## TGGT1_264080, acyl carrier protein ACP in Toxoplasma gondii [A0A125YUQ8]

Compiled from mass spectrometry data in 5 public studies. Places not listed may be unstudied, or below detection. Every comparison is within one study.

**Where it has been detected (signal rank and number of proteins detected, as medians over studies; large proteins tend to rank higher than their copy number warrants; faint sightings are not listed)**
  cultured cells	rank 410 of 2600 (1 study)
  tachyzoites	rank 1600 of 4400 (3 studies, 460 to 1800)

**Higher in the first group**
  cultured human cells; Toxoplasma gondii infection vs uninfected: quantified only in infected (n=6)